**MTG2 – Mitochondrial ribosome-associated GTPase 2 in Homo sapiens**

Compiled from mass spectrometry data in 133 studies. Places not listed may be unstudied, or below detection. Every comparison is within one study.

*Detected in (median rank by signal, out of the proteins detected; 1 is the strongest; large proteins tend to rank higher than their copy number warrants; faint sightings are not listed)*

- valve interstitial cells  no. 2700 of 7600 (1 study)
- Merkel cell carcinoma xenograft tumor (Homo sapiens with Mus musculus)  no. 3500 of 11000 (1 study)
- T47D cells  no. 2700 of 5600 (1 study)
- 2-cell embryo  no. 2800 of 6100 (1 study)
- T2 cells  no. 2500 of 4700 (1 study)
- Caco-2 cells  no. 3000 of 6300 (2 studies, 2000 to 4000)
- heart left ventricle  no. 3100 of 6800 (2 studies, 1500 to 4700)
- MelJuSo cells  no. 3200 of 6700 (1 study)
- H441 cells  no. 3400 of 7700 (2 studies, 3200 to 3600)
- germinal vesicle oocytes  no. 3100 of 6000 (1 study)
- Huh7 cells (Homo sapiens with Severe acute respiratory syndrome coronavirus 2)  no. 3500 of 7600 (1 study)
- MDA-MB-231-LM2 cells  no. 3100 of 5600 (1 study)
- colorectal cancer organoids  no. 3200 of 6200 (1 study)
- fibroblasts (Homo sapiens with Human betaherpesvirus 5)  no. 3400 of 6900 (1 study)
- Panc 10.05 cells  no. 3000 of 5500 (1 study)
- HL-60 cells  no. 2500 of 3800 (1 study)
- prostate cancer cells  no. 4100 of 9600 (1 study)
- D283 Med cells  no. 4100 of 9600 (1 study)
- Calu-3 cells  no. 3700 of 7400 (2 studies, 3500 to 3800)
- K029A cells  no. 3500 of 6600 (1 study)
- LS1034 cells  no. 3800 of 7900 (1 study)
- Huh7 cells (Homo sapiens with MERS coronavirus)  no. 3700 of 6900 (1 study)
- N/TERT-1 keratinocytes  no. 3700 of 6900 (1 study)
- RD cells  no. 3900 of 7700 (2 studies, 3000 to 4900)
- Calu-3 cells (Homo sapiens with Severe acute respiratory syndrome coronavirus 2)  no. 3900 of 7400 (3 studies, 3700 to 4000)
- SNU-423 cells  no. 3700 of 6600 (1 study)
- KYSE-270 cells  no. 4200 of 8300 (1 study)
- H460 cells  no. 3800 of 6500 (1 study)
- Caco-2 cells (Homo sapiens with Severe acute respiratory syndrome coronavirus 2)  no. 4000 of 7400 (1 study)
- proximal tubular epithelial cells  no. 3700 of 6400 (1 study)
- HT-29 cells  no. 4500 of 9100 (3 studies, 1700 to 5900)
- SNU-C5 cells (Homo sapiens with Escherichia coli)  no. 4500 of 9100 (1 study)
- GP2d cells  no. 3900 of 6700 (1 study)
- NCI-H660 cells  no. 4700 of 9500 (1 study)
- SNU-C5 cells  no. 4300 of 8000 (1 study)
- 293T cells  no. 4200 of 7600 (1 study)
- SK-BR-3 cells  no. 3600 of 5600 (1 study)
- LNCaP cells  no. 4300 of 7800 (2 studies, 4300 to 4400)
- PC-3 cells  no. 4700 of 9000 (1 study)
- 293T cells (Homo sapiens with Severe acute respiratory syndrome coronavirus 2)  no. 4300 of 7600 (1 study)
- LNCaP AI cells  no. 4000 of 6700 (1 study)
- skeletal muscle  no. 3500 of 5100 (1 study)
- HUVEC-CS cells  no. 3800 of 5900 (1 study)
- Huh7 cells  no. 4600 of 8700 (4 studies, 3500 to 6700)
- THP-1 macrophages  no. 3700 of 5500 (1 study)
- KM12L4a cells  no. 3700 of 5600 (1 study)
- KM12 cells  no. 4100 of 6700 (1 study)
- TT cells  no. 4500 of 8100 (1 study)
- HMC3 cells  no. 4600 of 8200 (1 study)
- SUM159PT cells  no. 3800 of 5600 (2 studies, 3600 to 3900)
- BT-474 cells  no. 4500 of 7700 (2 studies, 3500 to 5400)
- fibroblasts  no. 4200 of 6800 (1 study)
- U2OS cells  no. 4700 of 8300 (4 studies, 1200 to 6300)
- HEK293 cells  no. 4800 of 8700 (3 studies, 4600 to 7400)
- colorectal tumor  no. 5200 of 10000 (1 study)
- K562 cells  no. 4000 of 5800 (2 studies, 2700 to 5300)
- HCT116 cells  no. 4800 of 8300 (5 studies, 1900 to 5900)
- retinal pigment epithelium  no. 4500 of 7100 (1 study)
- Hep3B2.1-7 cells  no. 4300 of 6600 (1 study)
- induced pluripotent stem cells  no. 4700 of 8000 (3 studies, 4300 to 4900)
- SU.86.86 cells  no. 4800 of 7900 (1 study)
- Huh7 cells (Homo sapiens with SARS coronavirus)  no. 4300 of 6500 (1 study)
- PEO1 cells  no. 4300 of 6300 (1 study)
- SW620 cells  no. 4800 of 7900 (1 study)
- lymphoma cell lines  no. 5200 of 9100 (1 study)
- MCF10A cells  no. 4700 of 7500 (2 studies, 3400 to 6000)
- PSN1 cells  no. 5100 of 8900 (1 study)
- cancer cell lines  no. 4400 of 6600 (1 study)
- BE(2)-C cells  no. 4700 of 7400 (1 study)
- OVCAR-8 cells  no. 4500 of 6600 (1 study)
- OCI-Ly1 cells  no. 4900 of 7900 (1 study)
- HepG2 cells  no. 5100 of 8300 (4 studies, 4500 to 5800)
- iPSC-derived microglia  no. 4500 of 6500 (1 study)
- Flp-In T-REx 293 cells  no. 5100 of 8300 (1 study)
- MCF7 cells  no. 5100 of 8200 (2 studies, 4300 to 5800)
- GSC456 glioblastoma stem cells  no. 4700 of 7000 (1 study)
- PANC-1 cells  no. 5100 of 8200 (2 studies, 5100 to 5200)
- BLM cells  no. 5000 of 7700 (1 study)
- HEK293T cells  no. 5600 of 9800 (2 studies, 5600 to 5700)
- urothelial cells (Homo sapiens with BK polyomavirus)  no. 5000 of 7500 (1 study)
- HMy2.C1R cells  no. 5100 of 7700 (1 study)
- MDA-MB-231 cells  no. 4900 of 7300 (5 studies, 3300 to 5200)
- LP-1 cells  no. 5300 of 8100 (1 study)
- A2780 cells  no. 5100 of 7600 (2 studies, 4900 to 5300)
- iPSC-derived dopaminergic neurons  no. 5500 of 8800 (1 study)
- urothelial cells  no. 5100 of 7500 (1 study)
- COR-L24 cells  no. 5500 of 8500 (1 study)
- glioblastoma cells  no. 5600 of 8700 (2 studies, 4500 to 6600)
- NCI-H1975 cells  no. 5300 of 7900 (1 study)
- LS180 cells  no. 6300 of 11000 (1 study)
- HT-1080 cells  no. 5500 of 8200 (1 study)
- cultured cancer cells  no. 5600 of 8300 (1 study)
- SK-MEL-2 cells  no. 5500 of 8000 (1 study)
- JJN-3 cells  no. 5700 of 8400 (1 study)
- kidney tubular epithelial cells  no. 6000 of 9200 (1 study)
- SH-SY5Y cells  no. 6100 of 9400 (3 studies)
- SW480 cells  no. 5800 of 8500 (3 studies, 4800 to 5900)
- T-REx-293 cells  no. 6000 of 8900 (1 study)
- KCNR cells  no. 5900 of 8700 (1 study)
- embryonic stem cells  no. 6100 of 9000 (1 study)
- 1321N1 cells  no. 7000 of 11000 (1 study)
- MDA-MB-468 cells  no. 7000 of 11000 (1 study)
- SK-MEL-28 cells  no. 7100 of 11000 (1 study)

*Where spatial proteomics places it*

- mitochondrion  U2OS cells, NCI-H1975 cells, NCI-H2009 cells, Flp-In 293 cells, HEK293 cells
- mitochondrial matrix  HCC827 cells, NCI-H322 cells, U251 cells

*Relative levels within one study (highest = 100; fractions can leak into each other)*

- HCC1937 cells 100, HCC1569 cells 89, SK-BR-3 cells 85, HCC70 cells 66, down to HCC1187 cells 44
- HCC2157 cells 100, MDA-MB-453 cells 68, HCC1937 cells 66, MDA-MB-231 cells 62, down to MDA-MB-468 cells 41
- Panc 10.05 cells 100, HPAC cells 37, PANC-1 cells 30, SW1990 cells 10, down to AsPC-1 cells 6
- NOMO-1 cells 100, MOLM-16 cells 58, K562 cells 30
- fractions of MDA-MB-231 cells: motile vesicles 100, large extracellular vesicles 54, blebbisomes 39, small extracellular vesicles 13

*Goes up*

- primary B cells isolated from human peripheral blood and cultured; EBV infection (2 days) vs uninfected: 1.3× (n=3)
- primary B cells isolated from human peripheral blood and cultured; EBV infection (4 days) vs uninfected: 1.4× (n=3)
- primary B cells isolated from human peripheral blood and cultured; EBV infection (7 days) vs uninfected: 1.5× (n=3)
- primary B cells isolated from human peripheral blood and cultured; EBV infection (14 days) vs uninfected: 1.4× (n=3)
- human Calu-3 lung adenocarcinoma cells; alpha variant SARS-CoV-2 (7 days) vs not infected: 1.5× (n=3)
- laser-microdissected epithelial cells from human fallopian tube lesions and high-grade serous carcinoma; invasive carcinoma vs FOXJ1-negative epithelium: 1.6× (n=6)
- human HCT116 colorectal cancer cells; BRG1 knockout after 8 months vs early time point: 1.5× (n=2)
- human HCT116 cells with auxin-inducible degron-tagged UPF1; auxin-induced UPF1 depletion (12 h) vs DMSO: 1.6× (n=3)
- human HCT116 cells with auxin-inducible degron-tagged UPF1; auxin-induced UPF1 depletion (15 h) vs DMSO: 1.5× (n=5)
- human HCT116 cells with auxin-inducible degron-tagged UPF1; auxin-induced UPF1 depletion (18 h) vs DMSO: 1.5× (n=5)
- human HMC3 microglial cells; Torin2 (24 h) vs DMSO: 1.8× (n=3)
- proliferative early-passage human IMR90 lung fibroblasts; Inflachromene (5 days) vs untreated: quantified only in Inflachromene (n=3)
- human iPSC-derived endothelial cells vs human induced pluripotent stem cells; iPSC-derived endothelial cells (day 21) vs undifferentiated iPSCs: 3.3× (n=3)
- human Ff-I01 iPSCs differentiated into hepatocyte-like cells in 2D culture; day 17 of differentiation vs day 0 iPSCs: 1.8× (n=2)
- human Ff-I01 iPSCs differentiated into hepatocyte-like cells in 2D culture; day 21 of differentiation vs day 0 iPSCs: 2.1× (n=3)
- human K029A melanoma cells; chronic BRAF-inhibitor resistant vs parental, both DMSO-treated: 2.1× (n=3)
- human POE Ewing sarcoma cells with doxycycline-inducible EWSR1-FLI1 shRNA; doxycycline-induced EWSR1-FLI1 knockdown vs untreated: 1.5× (n=3)
- in vitro differentiated human SGBS adipocytes; rosiglitazone vs DMSO (8 days): 1.6× (n=3)
- in vitro differentiated human SGBS adipocytes; 10 µM TCBPS vs DMSO (8 days): 1.5× (n=4)
- chromatin fraction of human U2OS cells; H2O2 (60 min) vs untreated: 1.7× (n=4)

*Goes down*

- patient-derived GNS166 glioma stem cells cultured as adherent neural stem cell cultures; 5 µM FRB44 vs untreated: 1.7× (n=4)
- human HEK293 cells; MFN2 knockout vs wild type: 1.6× (n=5)
- human HepG2 hepatoma cells; diclofenac plus interleukin-6 vs interleukin-6 alone: 1.6× (n=3)
- human Huh7 hepatoma cells; 10 mM FAC vs untreated: 1.6× (n=4)
- human Huh7 hepatoma cells; 10 mM FAC with copper vs untreated: 1.7× (n=4)
- induced hepatocytes differentiated from human iPSCs in culture vs human induced pluripotent stem cells; induced hepatocytes vs iPSCs, both control: 1.5× (n=5)
- human hiPSC-derived Ngn2-induced neurons vs human hiPSCs; Ngn2-induced neurons (18 days) vs hiPSCs: 3.9× (n=2)
- H9 human embryonic stem cells differentiating into induced neurons by NGN2 induction; day 8 vs day 0 of neuronal differentiation: 1.7× (n=2)
- H9 human embryonic stem cells differentiating into induced neurons by NGN2 induction; day 10 vs day 0 of neuronal differentiation: 2× (n=2)
- H9 human embryonic stem cells differentiating into induced neurons by NGN2 induction; day 12 vs day 0 of neuronal differentiation: 2.1× (n=2)
- human KOLF2.1J iPSCs differentiated into neurons in culture; day 7 of neuronal differentiation vs undifferentiated iPSCs: 2.3× (n=5)
- human KOLF2.1J iPSCs differentiated into neurons in culture; day 10 of neuronal differentiation vs undifferentiated iPSCs: 1.6× (n=5)
- human KOLF2.1J iPSCs differentiated into neurons in culture; day 14 of neuronal differentiation vs undifferentiated iPSCs: 2.3× (n=5)
- human KOLF2.1J iPSCs differentiated into neurons in culture; day 21 of neuronal differentiation vs undifferentiated iPSCs: 2× (n=5)
- human KOLF2.1J iPSCs differentiated into neurons in culture; day 28 of neuronal differentiation vs undifferentiated iPSCs: 2.7× (n=5)
- human LNCaP cells; compound T (48 h) vs DMSO: 2.5× (n=3)
- human MCF10A cells; TGF-β1 (10 days) vs untreated: 1.6× (n=2)
- human MCF7 breast cancer cells; long-term estrogen deprivation vs parental regular medium: 1.9× (n=3)
- human NCI-H1944 lung adenocarcinoma cells; IFN-γ (48 h) vs no IFN-γ, both with negative control siRNA: 1.4× (n=3)
- human NCI-H1944 lung adenocarcinoma cells; IFN-γ (48 h) vs no IFN-γ, both with PTP4A1 siRNA: 1.5× (n=3)
- human high-grade serous ovarian cancer cells; BCL2 inhibitor (72 h) vs DMSO: 3.2× (n=3)
- human high-grade serous ovarian cancer cells; MEK inhibitor (72 h) vs DMSO: 2.2× (n=3)
- human PaTu-8902 pancreatic cancer cells; 5 uM brequinar (24 h) vs DMSO: 1.6× (n=3)
- human PC3 cells; compound T (48 h) vs DMSO: 3.1× (n=3)
- human RD embryonal rhabdomyosarcoma cells; STAU1 knockdown vs control: 7.3× (n=3)
- human ReNcell neural stem cells differentiated into neurons; day 3 vs day 0 of neuronal induction, 2D culture: 1.6× (n=2)
- human ReNcell neural stem cells differentiated into neurons; day 8 vs day 0 of neuronal induction, 2D culture: 1.5× (n=2)
- human ReNcell neural stem cells differentiated into neurons; day 18 vs day 0 of neuronal induction, 2D culture: 1.3× (n=2)
- human induced pluripotent stem cell-derived retinal pigment epithelium monolayers; 12 h after enzymatic dissociation vs undissociated monolayer: 1.4× (n=3)
- human induced pluripotent stem cell-derived retinal pigment epithelium monolayers; 48 h after enzymatic dissociation vs undissociated monolayer: 1.6× (n=3)
- in vitro differentiated human SGBS adipocytes; 10 µM TBBPA vs DMSO (4 days): 2.8× (n=4)
- in vitro differentiated human SGBS adipocytes; 10 µM TCBPA vs DMSO (4 days): 2.3× (n=4)
- in vitro differentiated human SGBS adipocytes; 10 µM TBBPA vs DMSO (8 days): 5× (n=4)
- in vitro differentiated human SGBS adipocytes; 10 µM TCBPA vs DMSO (8 days): 2.1× (n=4)

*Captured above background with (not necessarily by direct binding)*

- anti-FLAG pull-downs from mitochondria of human HEK293T Flp-In T-REx cells; GTPBP5::FLAG pull-down vs control HEK293T FLAG pull-down: quantified only in GTPBP5::FLAG bait (n=2)
- anti-FLAG pull-downs from human Huh7 cells expressing FLAG-tagged dengue virus envelope protein; wild-type envelope pull-down vs control pull-down: quantified only in Huh7 WT E (n=3)
- anti-FLAG pull-downs from human Huh7 cells expressing FLAG-tagged dengue virus envelope protein; E273T envelope pull-down vs control pull-down: quantified only in Huh7 E273T (n=3)
- TNF receptor complexes pulled down with TNF from human melanoma cells; biotinylated TNF pulldown vs unlabeled TNF control: 4.4× (n=3)
- streptavidin pull-downs from human RPMI8226 cells expressing TurboID-CSN5; TurboID-CSN5 with biotin vs without biotin: quantified only in biotin (n=3)

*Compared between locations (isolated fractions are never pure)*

- Homo sapiens CD4+ T cells; membrane/organelle fraction vs cytosol, resting cells: 3.8× higher (n=3)
- extracellular vesicles from human MDA-MB-231 breast cancer cells; MoVes vs small EVs: 6.7× higher (n=3)